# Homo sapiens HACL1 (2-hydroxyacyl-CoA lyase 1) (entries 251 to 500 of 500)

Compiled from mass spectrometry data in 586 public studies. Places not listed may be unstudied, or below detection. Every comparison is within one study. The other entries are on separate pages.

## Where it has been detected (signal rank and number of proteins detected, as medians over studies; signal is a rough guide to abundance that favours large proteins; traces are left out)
  dermal lymphatic endothelial cells	#2900 of 4600 (1 study)
  A549-ACE2 cells	#3300 of 5700 (2 studies, 2600 to 3900)
  THP-1 macrophages	#3200 of 5600 (3 studies, 2600 to 3500)
  HMC3 cells	#3900 of 8100 (2 studies, 3200 to 4500)
  Mono-Mac-6 cells	#3400 of 6000 (1 study)
  Jurkat cells	#3800 of 7600 (6 studies, 3200 to 4200)
  BT-474 cells	#3200 of 5600 (3 studies, 2900 to 4300)
  brain endothelial cells	#4000 of 8500 (1 study)
  LPS141 cells	#3600 of 6600 (1 study)
  MDA-MB-231 cells	#3400 of 5900 (13 studies, middle half 2900 to 4300)
  LNCaP AI cells	#3600 of 6700 (1 study)
  mesangial cells	#3600 of 6800 (1 study)
  A549-ACE2 cells (Homo sapiens with Severe acute respiratory syndrome coronavirus 2)	#3300 of 5700 (2 studies, 2700 to 4000)
  N/TERT keratinocytes	#3000 of 4700 (1 study)
  skin	#3100 of 4800 (1 study)
  intestinal organoid monolayers (Homo sapiens with microbial community)	#3500 of 6300 (1 study)
  kidney tubular epithelial cells	#4300 of 9200 (1 study)
  SW480 cells	#3800 of 7400 (6 studies, 2000 to 4400)
  liver sinusoidal endothelial cells	#3700 of 6800 (1 study)
  OCI-AML3 cells	#3200 of 5200 (2 studies, 2600 to 3800)
  iPSC-derived myoblasts	#3400 of 5700 (1 study)
  MM.1S cells	#3700 of 6900 (4 studies, 1700 to 4800)
  OVCAR-8 cells	#3600 of 6300 (2 studies, 3500 to 3700)
  HFFF-TERT fibroblasts (Homo sapiens with Human betaherpesvirus 5)	#4000 of 7800 (1 study)
  OCI-AML2 cells	#3500 of 6100 (1 study)
  NCI-H2030 cells	#3600 of 6200 (1 study)
  HCT116 cells	#3800 of 6900 (14 studies, middle half 3600 to 4000)
  neural progenitor cells	#3900 of 7500 (2 studies, 3300 to 4600)
  iPSC-derived neurons	#3600 of 6300 (2 studies, 2300 to 5000)
  cancer cell lines	#3800 of 6900 (2 studies, 3300 to 4400)
  fibroblasts (Homo sapiens with Human betaherpesvirus 5)	#3800 of 6900 (1 study)
  DKFZ-BT66 cells	#3500 of 5700 (1 study)
  KBM-7 cells	#4000 of 7500 (1 study)
  KG-1a cells	#3600 of 6000 (1 study)
  PL-21 cells	#3500 of 5700 (1 study)
  monocyte-derived macrophages	#3700 of 6300 (2 studies, 3600 to 3800)
  pancreatic neuroendocrine neoplasm	#3900 of 7000 (1 study)
  SK-MEL-2 cells	#3800 of 6600 (1 study)
  jejunal enteroids	#3900 of 6700 (1 study)
  skin tumor	#3800 of 6500 (1 study)
  NB4 cells	#3600 of 6000 (1 study)
  granulosa cells	#3400 of 5200 (2 studies, 2900 to 3900)
  SW620 cells	#4200 of 7900 (1 study)
  MFM223 and MDA-MB-231 cells	#4000 of 6900 (1 study)
  SIG-M5 cells	#3600 of 5800 (1 study)
  melanoma	#4100 of 7400 (2 studies, 3200 to 5000)
  fibroblasts	#3900 of 6800 (3 studies, 3200 to 4700)
  cancer-associated fibroblasts	#3800 of 6400 (1 study)
  AGS cells	#3900 of 6500 (2 studies, 3600 to 4200)
  AMO-1 cells	#3600 of 5300 (1 study)
  SKM-1 cells	#3800 of 6000 (1 study)
  OE33 cells	#3600 of 5500 (1 study)
  MCF10A cells	#4200 of 7300 (4 studies, 2500 to 4500)
  IGROV1 cells	#3600 of 5200 (1 study)
  iPSC-derived midbrain progenitor cells	#4000 of 6700 (1 study)
  EGI-1 cells	#3800 of 5800 (1 study)
  MEG-01 cells	#4300 of 7400 (1 study)
  UM-UC-3 cells	#3600 of 5200 (1 study)
  organotypic epidermis	#4100 of 6700 (1 study)
  MOLT-4 cells	#3700 of 5600 (2 studies, 3200 to 4300)
  EOL-1 cells	#3800 of 5900 (1 study)
  HaCaT cells	#4600 of 8400 (3 studies, 3100 to 5300)
  SH-SY5Y cells	#4800 of 8900 (6 studies, 4100 to 5500)
  PANC-1 cells	#4300 of 7200 (4 studies, 2300 to 4600)
  iPSC-derived macrophages	#4400 of 7200 (2 studies, 3400 to 5300)
  hTERT RPE-1 cells	#4600 of 7800 (2 studies, 4100 to 5000)
  iPSC-derived astrocytes (Homo sapiens with JC polyomavirus)	#4500 of 7600 (1 study)
  thoracic aorta	#4300 of 6800 (1 study)
  DKFZ-BT40 cells	#3900 of 5600 (1 study)
  RS4;11 cells	#4000 of 5800 (1 study)
  NCI-H660 cells	#5100 of 9500 (1 study)
  lentoid bodies	#4900 of 8700 (1 study)
  OV81.2 cells	#4500 of 7200 (1 study)
  U2OS cells	#4600 of 7600 (7 studies, 2700 to 5100)
  CD8+ CAR-T cells	#4200 of 6400 (1 study)
  NCI-H292 cells	#4100 of 6000 (1 study)
  GAMG cells	#4600 of 7400 (1 study)
  OCI-AML5 cells	#4100 of 5900 (1 study)
  mobilized peripheral blood CD34+ cells	#4900 of 8300 (1 study)
  BT-549 cells	#4600 of 7500 (1 study)
  prefrontal cortex	#5000 of 8500 (1 study)
  NALM-6 cells	#4900 of 8100 (1 study)
  OECM-1 cells	#4400 of 6700 (1 study)
  SW1990 cells	#4600 of 7000 (1 study)
  PSN1 cells	#5200 of 8900 (1 study)
  SaOS-2 cells	#4700 of 7000 (1 study)
  transplanted colon organoids	#4700 of 6700 (1 study)
  GSC456 glioblastoma stem cells	#4800 of 7000 (1 study)
  articular chondrocytes	#4900 of 7200 (1 study)
  leukemic stem/progenitor cells	#5100 of 7800 (1 study)
  colorectal tumor	#5800 of 10000 (1 study)
  H441 cells	#5200 of 7700 (2 studies, 4900 to 5400)
  SEM cells	#5300 of 8100 (1 study)
  microglia	#5000 of 7200 (1 study)
  BE(2)-C cells	#5100 of 7400 (1 study)
  HFFF-TERT fibroblasts (Homo sapiens with human cytomegalovirus)	#5100 of 7300 (1 study)
  neural stem cells	#5500 of 8400 (2 studies, 4200 to 6700)
  colon organoids	#5200 of 7500 (1 study)
  SU.86.86 cells	#5400 of 7900 (1 study)
  KYSE-270 cells	#5500 of 8300 (1 study)
  SK-MEL-147 cells	#5400 of 8000 (1 study)
  Mast97 cells	#5800 of 8700 (1 study)
  iPSC-derived dopaminergic neurons	#5900 of 8800 (1 study)
  ovarian tumor	#6100 of 8900 (1 study)
  Merkel cell carcinoma xenograft tumor (Homo sapiens with Mus musculus)	#6900 of 11000 (1 study)

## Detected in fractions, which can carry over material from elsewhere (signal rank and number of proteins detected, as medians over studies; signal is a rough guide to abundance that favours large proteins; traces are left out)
  HEK293T cells, REEP5-positive ER membrane vesicles	#440 of 3700 (1 study)
  PC-3 cells, membranes	#560 of 4600 (1 study)
  HEK293T cells, microsomes	#730 of 6400 (1 study)
  HEK293 cells, mitochondria	#870 of 5600 (4 studies, 520 to 1800)
  K562 cells, mitochondria	#670 of 3100 (1 study)
  HEK293T cells, mitochondria	#680 of 2900 (1 study)
  retinal pigment epithelium, mitochondria-enriched fraction	#940 of 4100 (1 study)
  angular gyrus, sarkosyl-insoluble fraction	#1400 of 7500 (1 study)
  Huh7 cells, cytoplasm	#1400 of 5700 (1 study)
  A549 cells, early endosomes (Homo sapiens with Influenza A virus)	#1600 of 7400 (1 study)
  naive pluripotent stem cells, chromatin	#1500 of 5600 (1 study)
  metastatic melanoma tissue, extracellular vesicles	#1800 of 6000 (1 study)

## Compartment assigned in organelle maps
  peroxisome	U2OS cells, Flp-In 293 cells, MRC-5 cells, fibroblasts, liver, HEK293 cells, SGBS adipocytes, THP-1 cells, CFBE41o- cells

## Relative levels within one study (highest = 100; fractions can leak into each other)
  HCC70 cells 100, LCC2 cells 87, HCC1937 cells 71, SK-BR-3 cells 71, down to BT-549 cells 46
  BT-20 cells 100, HCC1419 cells 69, HCC1143 cells 62, SUM149PT cells 43, down to T47D cells 26
  HCC1599 cells 100, HCC1937 cells 60, MDA-MB-453 cells 51, BT-549 cells 48, down to MDA-MB-468 cells 25
  hepatocytes 100, Kupffer cells 9, hepatic stellate cells 8, liver sinusoidal endothelial cells 4
  induced pluripotent stem cells 100, embryoid bodies 63, foreskin fibroblasts 40
  induced pluripotent stem cells 100, RKO cells 78, HT-29 cells 49
  embryonic stem cells 100, foreskin fibroblasts 69, embryoid bodies 58
  HL-60 cells 100, Kasumi-1 cells 58, MOLM-13 cells 53, ML-2 cells 53, down to UT-7 cells 6
  A375 cells 100, G-361 cells 97, SK-MEL-3 cells 89, RPMI-7951 cells 52, down to SH-4 cells 17
  MN-60 cells 100, LC4-1 cells 85, P30-OHKUBO cells 82, MOLT-4 cells 79, down to COG-LL-394h cells 19
  HEK293T cells 100, Jurkat cells 54, SK-N-AS cells 26, CAL-33 cells 25
  HEK293T cells 100, RPE1 cells 40, U2OS cells 40, HCT116 cells 30
  Hep3B cells 100, SNU-387 cells 92, HLE cells 88, SNU-182 cells 79, down to HuH-1 cells 24
  BLM cells 100, NCI-H1975 cells 85, NCI-H2030 cells 49, K562 cells 42, down to MCF7 cells 15
  MIA PaCa-2 cells 100, AsPC-1 cells 63, PANC-1 cells 63, HPAC cells 60, down to SW1990 cells 14
  Hep3B cells 100, SNU-387 cells 91, HLE cells 89, SNU-182 cells 79, down to HuH-1 cells 24
  fractions of HEK293T cells: REEP5-positive ER membrane vesicles 100, microsomes 64, whole 38
  fractions of HEK293T cells: SEC61b-positive ER membrane vesicles 100, microsomes 42, whole 18

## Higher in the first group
  22Rv1 prostate cancer cells vs benign RWPE-1 cells, both in MEM [human 22Rv1 prostate cancer cells vs human RWPE-1 benign prostate epithelial cells]: 2.3-fold (n=3)
  thalidomide-degrader-resistant vs parental [human A1847 ovarian cancer cells]: 3-fold (n=4)
  EBV infection (7 days) vs uninfected [primary B cells isolated from human peripheral blood and cultured]: 1.4-fold (n=3)
  EBV infection (14 days) vs uninfected [primary B cells isolated from human peripheral blood and cultured]: 1.6-fold (n=3)
  adipogenic differentiation (14 days) vs undifferentiated [human bone marrow-derived mesenchymal stromal cells expanded in culture]: 3.3-fold (n=5)
  colon tumour vs non-tumour mucosa [extracellular vesicles isolated from the interstitium of human colon tissue]: 1.9-fold (n=10)
  rosiglitazone vs solvent control [adipocytes differentiated in culture from stromal vascular fraction cells of human subcutaneous adipose tissue]: 3.1-fold (n=7)
  HSV-1 infection 48 h vs 0 h [human gingival fibroblasts cultured in vitro]: 1.5-fold (n=3)
  HSV-1 infection 72 h vs 0 h [human gingival fibroblasts cultured in vitro]: 1.6-fold (n=3)
  Torin2 (24 h) vs DMSO [human HMC3 microglial cells]: 1.7-fold (n=3)
  replicative senescent vs proliferative, both ATP-supplemented [NP-40-insoluble fraction of human IMR90 lung fibroblasts]: 1.5-fold (n=4)
  ATG12 knockout vs wild type [day-12 induced neurons derived from human H9 embryonic stem cells]: 1.7-fold (n=3)
  iPSC 201B7 vs parental dermal fibroblasts [human induced pluripotent stem cells 201B7 vs human dermal fibroblasts HDF1388 in culture]: 2.6-fold (n=3)
  day 60 vs day 5 of maturation, cTnC D65A mutant [human iPSC-derived cardiomyocytes]: 3.4-fold (n=3)
  basal-out suspension culture vs Matrigel culture, both in differentiation medium for 6 days [human jejunal enteroids derived from adult stem cells]: 2.3-fold (n=4)
  apical-out suspension culture vs Matrigel culture, both in differentiation medium for 6 days [human jejunal enteroids derived from adult stem cells]: 5.7-fold (n=4)
  chronic BRAF-inhibitor resistant vs parental, both DMSO-treated [human K029A melanoma cells]: 1.7-fold (n=3)
  ATP6V1E1 knockdown vs non-targeting control [lysosomes isolated by Lyso-IP from human K562 CRISPRi cells (total lysosomal extract)]: 1.4-fold (n=3)
  LIN28A shRNA knockdown vs scrambled shRNA [human imatinib-resistant ImR K562 cells transduced with shRNA]: 1.3-fold (n=3)
  LIN28A overexpression vs empty vector [human K562 cells stably transduced with a lentiviral vector]: 1.4-fold (n=3)
  hepatocellular carcinoma vs intrahepatic cholangiocarcinoma on normal liver [fresh-frozen tumour tissue from patients with liver or bile duct cancers]: 19-fold (n=6)
  compound T (48 h) vs DMSO [human LNCaP cells]: 1.6-fold (n=3)
  CL1-5 cell line vs CL1-0 cell line [membrane proteins from human lung adenocarcinoma cell lines]: 1.5-fold (n=3)
  doxycycline-induced expanded PABPN1 (Ala16) vs vehicle [cytosolic fraction of human MB135 myoblasts with inducible PABPN1 Ala16]: 1.9-fold (n=3)
  STARD7 shRNA knockdown vs control shRNA [human MCF7 breast cancer cells]: 1.5-fold (n=3)
  palbociclib (7 days) vs DMSO, in serum-containing medium [human MDA-MB-231 breast cancer cells]: 1.4-fold (n=2)
  RMC-7977 (168 h) vs DMSO [human PANC-1 pancreatic cancer cells]: 1.8-fold (n=3)
  500 nM brequinar (7 days) vs DMSO [human PaTu-8902 pancreatic cancer cells]: 1.4-fold (n=3)
  5 uM brequinar (7 days) vs DMSO [human PaTu-8902 pancreatic cancer cells]: 1.3-fold (n=3)
  compound T (48 h) vs DMSO [human PC3 cells]: 1.5-fold (n=3)
  signet ring carcinoma cells vs non-cancerous epithelial cells [laser-microdissected cells from formalin-fixed prostate tissue of a patient with signet ring cell carcinoma]: 1.7-fold (n=3)
  ZNF217 knockout vs wild type [human RC-K8 lymphoma cell clones]: 1.5-fold (n=4)
  day 18 vs day 0 of neuronal induction, 3D culture [human ReNcell neural stem cells differentiated into neurons]: 1.8-fold (n=2)
  palbociclib 6 days vs 2 days [human RPE1 cells arrested in G1 with palbociclib]: 1.3-fold (n=3)
  differentiation for 10 days vs undifferentiated, wild type [human SH-SY5Y neuroblastoma cells]: 1.9-fold (n=3)
  500 nM decitabine vs untreated [human SKOV3-IP1 ovarian cancer cells]: 1.7-fold (n=3)
  MVA infection (12 h) vs mock-infected (12 h) [PMA-differentiated human THP-1 macrophages]: 1.3-fold (n=2)
  MVA infection with cytosine arabinoside (12 h) vs mock-infected (12 h) [PMA-differentiated human THP-1 macrophages]: 1.3-fold (n=2)
  PMA-differentiated M0 macrophages vs undifferentiated THP-1 monocytes [PMA-differentiated human THP-1 macrophages vs human THP-1 cells]: 1.7-fold (n=3)
  CPSF6 knockdown vs non-silencing control, both at 37 °C [human U-2 OS osteosarcoma cells]: 2.2-fold (n=4)
  CPSF6 knockdown vs non-silencing control, both at 32 °C [human U-2 OS osteosarcoma cells]: 1.9-fold (n=4)
  CPSF6 knockdown vs non-silencing control, both at 39 °C [human U-2 OS osteosarcoma cells]: 1.7-fold (n=4)
  32 °C vs 37 °C in non-silencing control cells [human U-2 OS osteosarcoma cells]: 2.1-fold (n=4)
  32 °C vs 37 °C in CPSF6 knockdown cells [human U-2 OS osteosarcoma cells]: 1.8-fold (n=4)

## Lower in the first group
  day 25 vs day 0 of differentiation [human cerebral organoids derived from stem cells]: 1.7-fold (n=4)
  day 43 vs day 0 of differentiation [human cerebral organoids derived from stem cells]: 1.8-fold (n=4)
  day 70 vs day 0 of differentiation [human cerebral organoids derived from stem cells]: 1.9-fold (n=4)
  day 120 vs day 0 of differentiation [human cerebral organoids derived from stem cells]: 1.8-fold (n=4)
  cortical organoids (IDMA medium) vs undifferentiated iPSCs [10-week cortical organoids differentiated from human induced pluripotent stem cells vs human induced pluripotent stem cells (UCLiOO017-A-1 line)]: 13-fold (n=3)
  embryoid bodies vs iPSCs [embryoid bodies differentiated from human hi12 iPSCs vs human hi12 induced pluripotent stem cells]: 1.6-fold (n=3)
  embryoid body differentiation vs undifferentiated stem cells [embryoid bodies differentiated from human H9 embryonic stem cells vs human H9 embryonic stem cells]: 1.5-fold (n=3)
  embryoid body differentiation vs undifferentiated stem cells [embryoid bodies differentiated from human HS980 embryonic stem cells vs human HS980 embryonic stem cells]: 1.7-fold (n=3)
  orthochromatic stage vs polychromatophilic stage [FACS-sorted erythroid cells from in vitro differentiation of human CD34+ hematopoietic stem and progenitor cells]: 2.1-fold (n=4)
  CB039 (24 h) vs DMSO [human HCT-116 colon cancer cells]: 1.6-fold (n=4)
  CB093 (24 h) vs DMSO [human HCT-116 colon cancer cells]: 1.6-fold (n=4)
  chronic heat stress 39 °C for 1 day vs 37 °C, wild type [human HEK293T cells]: 1.9-fold (n=3)
  chronic heat stress 39 °C for 4 days vs 37 °C, wild type [human HEK293T cells]: 1.9-fold (n=3)
  chronic heat stress 39 °C for 4 days vs 37 °C, Hsp90α knockout [human HEK293T cells]: 3.2-fold (n=3)
  chronic heat stress 39 °C for 4 days vs 37 °C, Hsp90β knockout [human HEK293T cells]: 2.4-fold (n=3)
  low-dose deoxynivalenol vs DMSO vehicle [differentiated human HepaRG hepatocyte-like cells]: 1.5-fold (n=4)
  HNF4A DNA-binding domain deletion vs wild type, at day 9 [hepatic progenitor cells (day 9 of differentiation) derived from human embryonic stem cells]: 1.9-fold (n=4)
  HNF4A DNA-binding domain deletion vs wild type, at day 16 [immature hepatocytes (day 16 of differentiation) derived from human embryonic stem cells]: 2.8-fold (n=4)
  10 µM DUBTAC A1 (48 h) vs DMSO [human Huh7 cells]: 1.6-fold (n=3)
  Ngn2-induced neurons (18 days) vs hiPSCs [human hiPSC-derived Ngn2-induced neurons vs human hiPSCs]: 7.2-fold (n=2)
  day 2 vs day 0 of neuronal differentiation [H9 human embryonic stem cells differentiating into induced neurons by NGN2 induction]: 1.6-fold (n=2)
  day 4 vs day 0 of neuronal differentiation [H9 human embryonic stem cells differentiating into induced neurons by NGN2 induction]: 2.8-fold (n=2)
  day 6 vs day 0 of neuronal differentiation [H9 human embryonic stem cells differentiating into induced neurons by NGN2 induction]: 3.5-fold (n=2)
  day 8 vs day 0 of neuronal differentiation [H9 human embryonic stem cells differentiating into induced neurons by NGN2 induction]: 2.8-fold (n=2); this study has 2 more such comparisons
  day 7 of neuronal induction vs undifferentiated iPSCs [human iPSC-derived cells carrying doxycycline-inducible NGN2, cultured feeder-free]: 3.5-fold (n=3)
  day 14 of neuronal induction vs undifferentiated iPSCs [human iPSC-derived cells carrying doxycycline-inducible NGN2, cultured feeder-free]: 2.8-fold (n=3)
  iPSC-derived endothelial cells (day 21) vs undifferentiated iPSCs [human iPSC-derived endothelial cells vs human induced pluripotent stem cells]: 2.4-fold (n=3)
  day 17 of differentiation vs day 0 [human induced pluripotent stem cells differentiated into keratinocytes in culture]: 3.4-fold (n=5)
  day 3 of neuronal differentiation vs undifferentiated iPSCs [human KOLF2.1J iPSCs differentiated into neurons in culture]: 2.4-fold (n=5)
  day 7 of neuronal differentiation vs undifferentiated iPSCs [human KOLF2.1J iPSCs differentiated into neurons in culture]: 5.3-fold (n=5)
  day 10 of neuronal differentiation vs undifferentiated iPSCs [human KOLF2.1J iPSCs differentiated into neurons in culture]: 6.1-fold (n=5)
  day 14 of neuronal differentiation vs undifferentiated iPSCs [human KOLF2.1J iPSCs differentiated into neurons in culture]: 4.6-fold (n=5); this study has 2 more such comparisons
  day 3 vs day 0 of doxycycline-induced NGN3 differentiation [human NGN3-inducible iPSC-derived neurons (NGN3m line) differentiated in culture]: 2.3-fold (n=3)
  day 5 vs day 0 of doxycycline-induced NGN3 differentiation [human NGN3-inducible iPSC-derived neurons (NGN3m line) differentiated in culture]: 3-fold (n=3)
  day 4 of differentiation vs day 0 iPSCs [human Ff-I01 iPSCs differentiated into hepatocyte-like cells in 2D culture]: 2.3-fold (n=2)
  day 7 of differentiation vs day 0 iPSCs [human Ff-I01 iPSCs differentiated into hepatocyte-like cells in 2D culture]: 1.4-fold (n=3)
  day 9 of differentiation vs day 0 iPSCs [human Ff-I01 iPSCs differentiated into hepatocyte-like cells in 2D culture]: 2.5-fold (n=3)
  day 11 of differentiation vs day 0 iPSCs [human Ff-I01 iPSCs differentiated into hepatocyte-like cells in 2D culture]: 2.1-fold (n=3)
  day 13 of differentiation vs day 0 iPSCs [human Ff-I01 iPSCs differentiated into hepatocyte-like cells in 2D culture]: 1.4-fold (n=3)
  lymphocyte-rich hepatocellular carcinoma vs adjacent normal tissue [formalin-fixed paraffin-embedded liver tissue from patients with hepatocellular carcinoma]: 2.2-fold (n=13)
  severe alcohol-related hepatitis vs healthy liver [RIPA-soluble protein fraction of human liver tissue]: 1.6-fold (n=11)
  radioresistant vs parental (radiosensitive) [human MDA-MB-231 triple-negative breast cancer cells]: 2.7-fold (n=3)
  wild-type COX4I1 cDNA vs empty vector [mitochondria isolated from COX4I1-knockout human MOLM-13 leukemia cells]: 1.7-fold (n=3)
  JNJ-64619178 plus indisulam (96 h) vs DMSO [human PSN1 pancreatic cancer cells]: 2.5-fold (n=8)
  STAU1 knockdown vs control [human RD embryonal rhabdomyosarcoma cells]: 3-fold (n=3)
  differentiated vs undifferentiated, wild type [human SH-SY5Y neuroblastoma cells]: 1.9-fold (n=3)
  4 days vs 0 min of differentiation [human pluripotent stem cells differentiating into cerebral organoids]: 1.3-fold (n=4)
  8 days vs 0 min of differentiation [human pluripotent stem cells differentiating into cerebral organoids]: 1.5-fold (n=4)
  reconditioning with whole blood vs decellularized [tissue-engineered human veins]: 1.8-fold (n=15)

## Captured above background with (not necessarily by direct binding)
  PLPBP co-immunoprecipitation vs control IgG [co-immunoprecipitations from human HEK293 cells]: quantified only in PLPBP IP (n=4)
  FLAG-USP19 pull-down vs FLAG-MXRA8 pull-down [anti-FLAG pull-downs from human HEK293T cells]: 2.6-fold (n=4)
  ER-tag anti-HA IP vs control-tag IP [human HEK293T cells expressing EMC3-mScarlet epitope-tag constructs]: 320-fold (n=3)

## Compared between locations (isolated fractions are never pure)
  late vs early endosomes, infected without amphotericin B [Homo sapiens A549 cells]: 1.7-fold lower (n=3)
  primary adipocytes vs stromal vascular fraction [Homo sapiens]: 2.2-fold higher (n=7)
  membrane/organelle fraction vs cytosol, resting cells [Homo sapiens CD4+ T cells]: 3.8-fold higher (n=3)
  fibroblasts vs iPSCs [Homo sapiens]: 2.5-fold lower (n=3)
  foreskin fibroblasts vs H9 embryonic stem cells [Homo sapiens]: 1.6-fold lower (n=3)
  foreskin fibroblasts vs HS980 embryonic stem cells [Homo sapiens]: 1.4-fold lower (n=3)
  HBMEC/ciB vs hCMEC/D3 plasma membrane [Homo sapiens plasma membrane]: 2-fold lower (n=3)
  HCT116 vs HCT15 cells, both with BSA vehicle [Homo sapiens]: 2.7-fold lower (n=6)
  nuclear fraction vs cytoplasmic fraction [Homo sapiens HEK293F cells]: 4-fold lower (n=4)
  microsomes vs cell lysate [human HEK293T cells expressing cleavable epitope-tagged REEP5]: 1.6-fold higher (n=3)
  microsomes vs cell lysate [human HEK293T cells expressing cleavable epitope-tagged SEC61b]: 2.1-fold higher (n=3)
  hepatic stellate cells vs hepatocytes [Homo sapiens]: 12-fold lower (n=3)
  HLE cells vs PH5CH hepatocytes [Homo sapiens]: 1.6-fold higher (n=3)
  HT-29 cells vs iPSCs [Homo sapiens]: 2-fold lower (n=3)
  HUVECs vs iPSCs [Homo sapiens]: 2.1-fold lower (n=3)
  liver sinusoidal endothelial cells vs hepatocytes [Homo sapiens]: 24-fold lower (n=3)
  whole adipose tissue vs stromal vascular fraction [Homo sapiens]: 2.2-fold higher (n=7)

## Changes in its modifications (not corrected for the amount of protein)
  S192 phosphorylation (Q9UJ83): 10% serum (10 min) vs untreated [human cardiac myocytes (HCM) in culture]: 7.4-fold lower (n=4)